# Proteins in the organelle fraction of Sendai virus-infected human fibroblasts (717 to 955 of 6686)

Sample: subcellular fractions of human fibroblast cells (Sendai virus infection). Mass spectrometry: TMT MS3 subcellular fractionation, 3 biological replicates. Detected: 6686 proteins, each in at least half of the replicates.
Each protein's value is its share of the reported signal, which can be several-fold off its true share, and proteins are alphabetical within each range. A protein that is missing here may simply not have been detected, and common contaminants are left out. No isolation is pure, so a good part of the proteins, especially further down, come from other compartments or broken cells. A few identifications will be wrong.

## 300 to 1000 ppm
ABCD3 (ATP-binding cassette sub-family D member 3) [P28288]: usual location: peroxisome; ACAA2 (3-ketoacyl-CoA thiolase, mitochondrial) [P42765]: usual location: mitochondrion; ACTR2 (Actin-related protein 2) [P61160]: usual location: cytoplasm and cytoskeleton; AFDN (Afadin) [P55196]: usual location: cell junction and adherens junction; AKAP9 (A-kinase anchor protein 9) [Q99996]: usual location: Golgi and cytoplasm; ALDH2 (Aldehyde dehydrogenase, mitochondrial) [P05091]: usual location: mitochondrion; ALDH7A1 (Alpha-aminoadipic semialdehyde dehydrogenase) [P49419]: usual location: cytoplasm and cytosol; AP1B1 (AP-1 complex subunit beta-1) [Q10567]: usual location: Golgi and cytoplasmic vesicle.
CACNA2D1 (Voltage-dependent calcium channel subunit alpha-2/delta-1) [P54289]: usual location: membrane and cell membrane; CDH11 (Cadherin-11) [P55287]: usual location: cell membrane; CNN3 (Calponin-3) [Q15417]; COL14A1 (Collagen alpha-1(XIV) chain) [Q05707]: usual location: secreted and extracellular space; COL3A1 (Collagen alpha-1(III) chain) [P02461]: usual location: secreted and extracellular space; DECR1 (2,4-dienoyl-CoA reductase [(3E)-enoyl-CoA-producing], mitochondrial) [Q16698]: usual location: mitochondrion; DHX36 (ATP-dependent DNA/RNA helicase DHX36) [Q9H2U1]: usual location: nucleus and cytoplasm; DLAT (Dihydrolipoyllysine-residue acetyltransferase component of pyruvate dehydrogenase complex, mitochondrial) [P10515]: usual location: mitochondrion.
DNM1L (Dynamin-1-like protein) [O00429]: usual location: cytoplasm and cytosol; DNMBP (Dynamin-binding protein) [Q6XZF7]: usual location: cytoplasm and Golgi; ETFB (Electron transfer flavoprotein subunit beta) [P38117]: usual location: mitochondrion; EXOC1 (Exocyst complex component 1) [Q9NV70]: usual location: midbody and midbody ring; GNS (N-acetylglucosamine-6-sulfatase) [P15586]: usual location: lysosome; HECTD1 (E3 ubiquitin-protein ligase HECTD1) [Q9ULT8]; HSD17B10 (3-hydroxyacyl-CoA dehydrogenase type-2) [Q99714]: usual location: mitochondrion; IPO7 (Importin-7) [O95373]: usual location: cytoplasm and nucleus.
ITGA6 (Integrin alpha-6) [P23229]: usual location: cell membrane; LOXL2 (Lysyl oxidase homolog 2) [Q9Y4K0]: usual location: secreted and extracellular space; MAN2B1 (Lysosomal alpha-mannosidase) [O00754]: usual location: lysosome; MYL6 (Myosin light polypeptide 6) [P60660]; PAPSS2 (Bifunctional 3'-phosphoadenosine 5'-phosphosulfate synthase 2) [O95340]; PSMD2 (26S proteasome non-ATPase regulatory subunit 2) [Q13200]; RPLP0 (Large ribosomal subunit protein uL10) [P05388]: usual location: nucleus and cytoplasm; SDF4 (45 kDa calcium-binding protein) [Q9BRK5]: usual location: Golgi and cytoplasm.
SDHA (Succinate dehydrogenase [ubiquinone] flavoprotein subunit, mitochondrial) [P31040]: usual location: mitochondrion; SPTLC2 (Serine palmitoyltransferase 2) [O15270]: usual location: endoplasmic reticulum; STT3A (Dolichyl-diphosphooligosaccharide--protein glycosyltransferase subunit STT3A) [P46977]: usual location: endoplasmic reticulum; TNFAIP3 (Tumor necrosis factor alpha-induced protein 3) [P21580]: usual location: cytoplasm and nucleus; TOP2A (DNA topoisomerase 2-alpha) [P11388]: usual location: cytoplasm and nucleus; TPR (Nucleoprotein TPR) [P12270]: usual location: nucleus and nuclear pore complex; TUBGCP2 (Gamma-tubulin complex component 2) [Q9BSJ2]: usual location: cytoplasm and cytoskeleton; UBA1 (Ubiquitin-like modifier-activating enzyme 1) [P22314]: usual location: cytoplasm and mitochondrion.
VDAC3 (Non-selective voltage-gated ion channel VDAC3) [Q9Y277]: usual location: mitochondrion and membrane; VPS11 (Vacuolar protein sorting-associated protein 11 homolog) [Q9H270]: usual location: endosome and late endosome membrane; WASHC4 (WASH complex subunit 4) [Q2M389]: usual location: early endosome; YTHDF3 (YTH domain-containing family protein 3) [Q7Z739]: usual location: cytoplasm and cytosol; YWHAZ (14-3-3 protein zeta/delta) [P63104]: usual location: cytoplasm and melanosome; ZYX (Zyxin) [Q15942]: usual location: cytoplasm and cytoskeleton.

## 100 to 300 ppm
ABCC1 (Multidrug resistance-associated protein 1) [P33527]: usual location: cell membrane and basolateral cell membrane; ACACA (Acetyl-CoA carboxylase 1) [Q13085]: usual location: cytoplasm and cytosol; ACADM (Medium-chain specific acyl-CoA dehydrogenase, mitochondrial) [P11310]: usual location: mitochondrion; ACOT9 (Acyl-coenzyme A thioesterase 9, mitochondrial) [Q9Y305]: usual location: mitochondrion; ACOX1 (Peroxisomal acyl-coenzyme A oxidase 1) [Q15067]: usual location: peroxisome; ADAMTS1 (A disintegrin and metalloproteinase with thrombospondin motifs 1) [Q9UHI8]: usual location: secreted and extracellular space; ADAR (Double-stranded RNA-specific adenosine deaminase) [P55265]: usual location: cytoplasm and nucleus; ADGRE5 (Adhesion G protein-coupled receptor E5) [P48960]: usual location: cell membrane and secreted; AGK (Acylglycerol kinase, mitochondrial) [Q53H12]: usual location: mitochondrion; AK2 (Adenylate kinase 2, mitochondrial) [P54819]: usual location: mitochondrion; ANKFY1 (Rabankyrin-5) [Q9P2R3]: usual location: cytoplasm and endosome membrane; ANKRD17 (Ankyrin repeat domain-containing protein 17) [O75179]: usual location: cytoplasm and nucleus; AP1G1 (AP-1 complex subunit gamma-1) [O43747]: usual location: Golgi and cytoplasmic vesicle; APP (Amyloid-beta precursor protein) [P05067]: usual location: cell membrane and membrane; ARHGEF1 (Rho guanine nucleotide exchange factor 1) [Q92888]: usual location: cytoplasm and membrane; ARHGEF40 (Rho guanine nucleotide exchange factor 40) [Q8TER5]: usual location: cytoplasm; ASAP1 (Arf-GAP with SH3 domain, ANK repeat and PH domain-containing protein 1) [Q9ULH1]: usual location: cytoplasm and membrane; BCAP29 (B-cell receptor-associated protein 29) [Q9UHQ4]: usual location: endoplasmic reticulum; BPNT2 (Golgi-resident adenosine 3',5'-bisphosphate 3'-phosphatase) [Q9NX62]: usual location: Golgi; C1QBP (Complement component 1 Q subcomponent-binding protein, mitochondrial) [Q07021]: usual location: mitochondrion and nucleus; CAMSAP2 (Calmodulin-regulated spectrin-associated protein 2) [Q08AD1]: usual location: cytoplasm and cytoskeleton; CANT1 (Soluble calcium-activated nucleotidase 1) [Q8WVQ1]: usual location: endoplasmic reticulum and Golgi.
CARMIL1 (F-actin-uncapping protein LRRC16A) [Q5VZK9]: usual location: cytoplasm and cytoskeleton; CCDC22 (Coiled-coil domain-containing protein 22) [O60826]: usual location: endosome and cytoplasm; CCDC88A (Girdin) [Q3V6T2]: usual location: cell membrane and cytoplasm; CCDC93 (Coiled-coil domain-containing protein 93) [Q567U6]: usual location: early endosome; CCN2 (CCN family member 2) [P29279]: usual location: secreted and extracellular space; CD63 (CD63 antigen) [P08962]: usual location: cell membrane and lysosome; CKAP2 (Cytoskeleton-associated protein 2) [Q8WWK9]: usual location: cytoplasm and cytoskeleton; CLPX (ATP-dependent clpX-like chaperone, mitochondrial) [O76031]: usual location: mitochondrion; COBLL1 (Cordon-bleu protein-like 1) [Q53SF7]; CYCS (Cytochrome c) [P99999]: usual location: mitochondrion; CYFIP1 (Cytoplasmic FMR1-interacting protein 1) [Q7L576]: usual location: cytoplasm and perinuclear region; CYFIP2 (Cytoplasmic FMR1-interacting protein 2) [Q96F07]: usual location: cytoplasm and nucleus; DAB2 (Disabled homolog 2) [P98082]: usual location: cytoplasm and cytoplasmic vesicle; DARS2 (Aspartate--tRNA ligase, mitochondrial) [Q6PI48]: usual location: mitochondrion; DDOST (Dolichyl-diphosphooligosaccharide--protein glycosyltransferase 48 kDa subunit) [P39656]: usual location: endoplasmic reticulum; DDX17 (Probable ATP-dependent RNA helicase DDX17) [Q92841]: usual location: nucleus and nucleolus; DHX57 (Putative ATP-dependent RNA helicase DHX57) [Q6P158]; DNAJA1 (DnaJ homolog subfamily A member 1) [P31689]: usual location: membrane and cytoplasm; DNAJA2 (DnaJ homolog subfamily A member 2) [O60884]: usual location: membrane; DPYSL2 (Dihydropyrimidinase-related protein 2) [Q16555]: usual location: cytoplasm and cytosol; ECI2 (Enoyl-CoA delta isomerase 2) [O75521]: usual location: mitochondrion and peroxisome; EFTUD2 (116 kDa U5 small nuclear ribonucleoprotein component) [Q15029]: usual location: nucleus.
EIF4A3 (Eukaryotic initiation factor 4A-III) [P38919]: usual location: nucleus and cytoplasm; EIF4E (Eukaryotic translation initiation factor 4E) [P06730]: usual location: cytoplasm and p-body; ENG (Endoglin) [P17813]: usual location: cell membrane; ERLIN2 (Erlin-2) [O94905]: usual location: endoplasmic reticulum; ERO1A (ERO1-like protein alpha) [Q96HE7]: usual location: endoplasmic reticulum and Golgi; ESYT2 (Extended synaptotagmin-2) [A0FGR8]: usual location: cell membrane and endoplasmic reticulum; EXOC5 (Exocyst complex component 5) [O00471]: usual location: cytoplasm and midbody; EXOC6B (Exocyst complex component 6B) [Q9Y2D4]; EXOC7 (Exocyst complex component 7) [Q9UPT5]: usual location: cytoplasm and cytosol; EXOC8 (Exocyst complex component 8) [Q8IYI6]: usual location: cytoplasm and perinuclear region; F (Fusion glycoprotein F0) [P12575] from Sendai virus: usual location: virion membrane and host cell membrane; FARP1 (FERM, ARHGEF and pleckstrin domain-containing protein 1) [Q9Y4F1]: usual location: cell membrane and synapse; FKBP3 (Peptidyl-prolyl cis-trans isomerase FKBP3) [Q00688]: usual location: nucleus; FKBP8 (Peptidyl-prolyl cis-trans isomerase FKBP8) [Q14318]: usual location: mitochondrion; FNDC3B (Fibronectin type III domain-containing protein 3B) [Q53EP0]: usual location: membrane; GART (Trifunctional purine biosynthetic protein adenosine-3) [P22102]; GBF1 (Golgi-specific brefeldin A-resistance guanine nucleotide exchange factor 1) [Q92538]: usual location: Golgi and endoplasmic reticulum; GFM1 (Elongation factor G, mitochondrial) [Q96RP9]: usual location: mitochondrion; GLT8D1 (Glycosyltransferase 8 domain-containing protein 1) [Q68CQ7]: usual location: membrane; GNB1 (Guanine nucleotide-binding protein G(I)/G(S)/G(T) subunit beta-1) [P62873]; GNB4 (Guanine nucleotide-binding protein subunit beta-4) [Q9HAV0]; GOLGA5 (Golgin subfamily A member 5) [Q8TBA6]: usual location: Golgi.
GREM1 (Gremlin-1) [O60565]: usual location: secreted; GRN (Progranulin) [P28799]: usual location: secreted and lysosome; HBS1L (HBS1-like protein) [Q9Y450]: usual location: cytoplasm; HEXA (Beta-hexosaminidase subunit alpha) [P06865]: usual location: lysosome; HIP1 (Huntingtin-interacting protein 1) [O00291]: usual location: cytoplasm and nucleus; HK2 (Hexokinase-2) [P52789]: usual location: mitochondrion and cytoplasm; HMGB1 (High mobility group protein B1) [P09429]: usual location: nucleus and chromosome; HNRNPA1 (Heterogeneous nuclear ribonucleoprotein A1) [P09651]: usual location: nucleus and cytoplasm; HNRNPL (Heterogeneous nuclear ribonucleoprotein L) [P14866]: usual location: nucleus and nucleoplasm; HSPG2 (Basement membrane-specific heparan sulfate proteoglycan core protein) [P98160]: usual location: secreted and extracellular space; ILVBL (2-hydroxyacyl-CoA lyase 2) [A1L0T0]: usual location: endoplasmic reticulum; ITSN1 (Intersectin-1) [Q15811]: usual location: endomembrane system and synapse; JAK1 (Tyrosine-protein kinase JAK1) [P23458]: usual location: endomembrane system; KARS1 (Lysine--tRNA ligase) [Q15046]: usual location: cytoplasm and cytosol; KIF14 (Kinesin-like protein KIF14) [Q15058]: usual location: nucleus and cytoplasm; KIF23 (Kinesin-like protein KIF23) [Q02241]: usual location: nucleus and cytoplasm; KIF2C (Kinesin-like protein KIF2C) [Q99661]: usual location: cytoplasm and cytoskeleton; LAMA4 (Laminin subunit alpha-4) [Q16363]: usual location: secreted and extracellular space; LAMB2 (Laminin subunit beta-2) [P55268]: usual location: secreted and extracellular space; LARP4 (La-related protein 4) [Q71RC2]: usual location: cytoplasm and stress granule; LASP1 (LIM and SH3 domain protein 1) [Q14847]: usual location: cytoplasm and cell cortex; LDLR (Low-density lipoprotein receptor) [P01130]: usual location: cell membrane and membrane.
LGALS3 (Galectin-3) [P17931]: usual location: cytoplasm and nucleus; LSS (Lanosterol synthase) [P48449]: usual location: endoplasmic reticulum; MAN1B1 (Endoplasmic reticulum mannosyl-oligosaccharide 1,2-alpha-mannosidase) [Q9UKM7]: usual location: endoplasmic reticulum; MANF (Mesencephalic astrocyte-derived neurotrophic factor) [P55145]: usual location: secreted and endoplasmic reticulum; MARCKS (Myristoylated alanine-rich C-kinase substrate) [P29966]: usual location: cell membrane and cytoplasm; MARS1 (Methionine--tRNA ligase, cytoplasmic) [P56192]: usual location: cytoplasm and cytosol; METAP1 (Methionine aminopeptidase 1) [P53582]: usual location: cytoplasm; MRPL39 (Large ribosomal subunit protein mL39) [Q9NYK5]: usual location: mitochondrion; MYDGF (Myeloid-derived growth factor) [Q969H8]: usual location: secreted and endoplasmic reticulum; MYO10 (Unconventional myosin-X) [Q9HD67]: usual location: cytoplasm and cytosol; MYO6 (Unconventional myosin-VI) [Q9UM54]: usual location: Golgi and nucleus; NAA35 (N-alpha-acetyltransferase 35, NatC auxiliary subunit) [Q5VZE5]: usual location: cytoplasm; NAPA (Alpha-soluble NSF attachment protein) [P54920]: usual location: cell membrane; NDUFV1 (NADH dehydrogenase [ubiquinone] flavoprotein 1, mitochondrial) [P49821]: usual location: mitochondrion; NOTCH2 (Neurogenic locus notch homolog protein 2) [Q04721]: usual location: cell membrane and nucleus; NUP214 (Nuclear pore complex protein Nup214) [P35658]: usual location: nucleus and nuclear pore complex; PACSIN2 (Protein kinase C and casein kinase substrate in neurons protein 2) [Q9UNF0]: usual location: cytoplasm and cytoskeleton; PARP1 (Poly [ADP-ribose] polymerase 1) [P09874]: usual location: chromosome and nucleus; PARVA (Alpha-parvin) [Q9NVD7]: usual location: cell junction and focal adhesion; PCBP3 (Poly(rC)-binding protein 3) [P57721]: usual location: cytoplasm; PDHA1 (Pyruvate dehydrogenase E1 component subunit alpha, somatic form, mitochondrial) [P08559]: usual location: mitochondrion; PDHB (Pyruvate dehydrogenase E1 component subunit beta, mitochondrial) [P11177]: usual location: mitochondrion.
PDLIM5 (PDZ and LIM domain protein 5) [Q96HC4]: usual location: postsynaptic density and presynapse; PDLIM7 (PDZ and LIM domain protein 7) [Q9NR12]: usual location: cytoplasm and cytoskeleton; PFKP (ATP-dependent 6-phosphofructokinase, platelet type) [Q01813]: usual location: cytoplasm; PI4K2A (Phosphatidylinositol 4-kinase type 2-alpha) [Q9BTU6]: usual location: Golgi and membrane raft; PIK3C3 (Phosphatidylinositol 3-kinase catalytic subunit type 3) [Q8NEB9]: usual location: midbody and late endosome; PLAU (Urokinase-type plasminogen activator) [P00749]: usual location: secreted; PLCB4 (1-phosphatidylinositol 4,5-bisphosphate phosphodiesterase beta-4) [Q15147]: usual location: cell membrane; PNPLA6 (Patatin-like phospholipase domain-containing protein 6) [Q8IY17]: usual location: endoplasmic reticulum; PNPT1 (Polyribonucleotide nucleotidyltransferase 1, mitochondrial) [Q8TCS8]: usual location: cytoplasm and mitochondrion; POGLUT3 (Protein O-glucosyltransferase 3) [Q7Z4H8]: usual location: endoplasmic reticulum; PPIF (Peptidyl-prolyl cis-trans isomerase F, mitochondrial) [P30405]: usual location: mitochondrion; PRDX4 (Peroxiredoxin-4) [Q13162]: usual location: cytoplasm and endoplasmic reticulum; PSMC1 (26S proteasome regulatory subunit 4) [P62191]: usual location: cytoplasm and nucleus; PSMC2 (26S proteasome regulatory subunit 7) [P35998]: usual location: cytoplasm; PSMC5 (26S proteasome regulatory subunit 8) [P62195]: usual location: cytoplasm and nucleus; PSMD12 (26S proteasome non-ATPase regulatory subunit 12) [O00232]; PSMD3 (26S proteasome non-ATPase regulatory subunit 3) [O43242]; PTCD3 (Small ribosomal subunit protein mS39) [Q96EY7]: usual location: mitochondrion; PTPN23 (Tyrosine-protein phosphatase non-receptor type 23) [Q9H3S7]: usual location: nucleus and cytoplasm; RAB11B (Ras-related protein Rab-11B) [Q15907]: usual location: recycling endosome membrane and cytoplasmic vesicle; RAB11FIP5 (Rab11 family-interacting protein 5) [Q9BXF6]: usual location: cytoplasm and recycling endosome membrane; RAB18 (Ras-related protein Rab-18) [Q9NP72]: usual location: endoplasmic reticulum and Golgi.
RAB2B (Ras-related protein Rab-2B) [Q8WUD1]: usual location: cell membrane and endoplasmic reticulum; RAB3GAP2 (Rab3 GTPase-activating protein non-catalytic subunit) [Q9H2M9]: usual location: cytoplasm and endoplasmic reticulum; RAC1 (Ras-related C3 botulinum toxin substrate 1) [P63000]: usual location: cell membrane and melanosome; RAP1A (Ras-related protein Rap-1A) [P62834]: usual location: cell membrane and cytoplasm; RCN2 (Reticulocalbin-2) [Q14257]: usual location: endoplasmic reticulum; RECQL (ATP-dependent DNA helicase Q1) [P46063]: usual location: nucleus; RPL27 (Large ribosomal subunit protein eL27) [P61353]: usual location: cytoplasm and cytosol; RPL29 (Large ribosomal subunit protein eL29) [P47914]: usual location: cytoplasm; RPL36 (Large ribosomal subunit protein eL36) [Q9Y3U8]: usual location: cytoplasm and cytosol; RPL36A (Large ribosomal subunit protein eL42) [P83881]: usual location: cytoplasm; RPL37A (Large ribosomal subunit protein eL43) [P61513]: usual location: cytoplasm; RPS25 (Small ribosomal subunit protein eS25) [P62851]: usual location: cytoplasm; RPS26 (Small ribosomal subunit protein eS26) [P62854]: usual location: cytoplasm and cytosol; RRM1 (Ribonucleoside-diphosphate reductase large subunit) [P23921]: usual location: cytoplasm; S100A10 (Protein S100-A10) [P60903]; SACM1L (Phosphatidylinositol-3-phosphatase SAC1) [Q9NTJ5]: usual location: endoplasmic reticulum and Golgi; SAR1A (Small COPII coat GTPase SAR1A) [Q9NR31]: usual location: endoplasmic reticulum and Golgi; SBDS (Ribosome maturation protein SBDS) [Q9Y3A5]: usual location: cytoplasm and nucleus; SCARB2 (Lysosome membrane protein 2) [Q14108]: usual location: lysosome; SEC22B (Vesicle-trafficking protein SEC22b) [O75396]: usual location: endoplasmic reticulum and Golgi; SEC24A (Protein transport protein Sec24A) [O95486]: usual location: cytoplasmic vesicle and copii-coated vesicle membrane; SEC24B (Protein transport protein Sec24B) [O95487]: usual location: cytoplasmic vesicle and copii-coated vesicle membrane.
SETD3 (Actin-histidine N-methyltransferase) [Q86TU7]: usual location: cytoplasm and nucleus; SFPQ (Splicing factor, proline- and glutamine-rich) [P23246]: usual location: nucleus and cytoplasm; SH3KBP1 (SH3 domain-containing kinase-binding protein 1) [Q96B97]: usual location: cytoplasm and cytoskeleton; SH3PXD2B (SH3 and PX domain-containing protein 2B) [A1X283]: usual location: cytoplasm and cell projection; SHROOM3 (Protein Shroom3) [Q8TF72]: usual location: cell junction and adherens junction; SNX1 (Sorting nexin-1) [Q13596]: usual location: endosome membrane and Golgi; SNX6 (Sorting nexin-6) [Q9UNH7]: usual location: early endosome and early endosome membrane; SPAG9 (C-Jun-amino-terminal kinase-interacting protein 4) [O60271]: usual location: cytoplasm and perinuclear region; SPTLC1 (Serine palmitoyltransferase 1) [O15269]: usual location: endoplasmic reticulum; SRP72 (Signal recognition particle subunit SRP72) [O76094]: usual location: cytoplasm and endoplasmic reticulum; STX12 (Syntaxin-12) [Q86Y82]: usual location: endosome membrane and Golgi; STXBP1 (Syntaxin-binding protein 1) [P61764]: usual location: cytoplasm and cytosol; SUCLA2 (Succinate--CoA ligase [ADP-forming] subunit beta, mitochondrial) [Q9P2R7]: usual location: mitochondrion; SUCLG2 (Succinate--CoA ligase [GDP-forming] subunit beta, mitochondrial) [Q96I99]: usual location: mitochondrion; SYNJ2 (Synaptojanin-2) [O15056]: usual location: cytoplasm and cell membrane; TEX2 (Testis-expressed protein 2) [Q8IWB9]: usual location: endoplasmic reticulum and nucleus; TJP2 (Tight junction protein 2) [Q9UDY2]: usual location: cell junction and adherens junction; TK1 (Thymidine kinase, cytosolic) [P04183]: usual location: cytoplasm; TNS1 (Tensin-1) [Q9HBL0]: usual location: cell surface and cell junction; TOMM40 (Mitochondrial import receptor subunit TOM40 homolog) [O96008]: usual location: mitochondrion; TOP2B (DNA topoisomerase 2-beta) [Q02880]: usual location: nucleus and nucleolus; TPM3 (Tropomyosin alpha-3 chain) [P06753]: usual location: cytoplasm and cytoskeleton.
TRMT10C (tRNA methyltransferase 10 homolog C) [Q7L0Y3]: usual location: mitochondrion; TUBGCP3 (Gamma-tubulin complex component 3) [Q96CW5]: usual location: cytoplasm and cytoskeleton; TUT7 (Terminal uridylyltransferase 7) [Q5VYS8]: usual location: cytoplasm; UGP2 (UTP--glucose-1-phosphate uridylyltransferase) [Q16851]: usual location: cytoplasm; UPF2 (Regulator of nonsense transcripts 2) [Q9HAU5]: usual location: cytoplasm and perinuclear region; USP14 (Ubiquitin carboxyl-terminal hydrolase 14) [P54578]: usual location: cytoplasm and cell membrane; VAPB (Vesicle-associated membrane protein-associated protein B/C) [O95292]: usual location: endoplasmic reticulum; VASP (Vasodilator-stimulated phosphoprotein) [P50552]: usual location: cytoplasm and cytoskeleton; VPS13C (Intermembrane lipid transfer protein VPS13C) [Q709C8]: usual location: mitochondrion and lipid droplet; VPS16 (Vacuolar protein sorting-associated protein 16 homolog) [Q9H269]: usual location: late endosome membrane and lysosome; VPS18 (Vacuolar protein sorting-associated protein 18 homolog) [Q9P253]: usual location: late endosome membrane and lysosome; VPS33A (Vacuolar protein sorting-associated protein 33A) [Q96AX1]: usual location: cytoplasmic vesicle and late endosome membrane; VPS39 (Vam6/Vps39-like protein) [Q96JC1]: usual location: cytoplasm and lysosome; VPS45 (Vacuolar protein sorting-associated protein 45) [Q9NRW7]: usual location: Golgi and endosome membrane; WDR1 (WD repeat-containing protein 1) [O75083]: usual location: cytoplasm and cytoskeleton; WFS1 (Wolframin) [O76024]: usual location: endoplasmic reticulum and cytoplasmic vesicle; XPO1 (Exportin-1) [O14980]: usual location: cytoplasm and nucleus.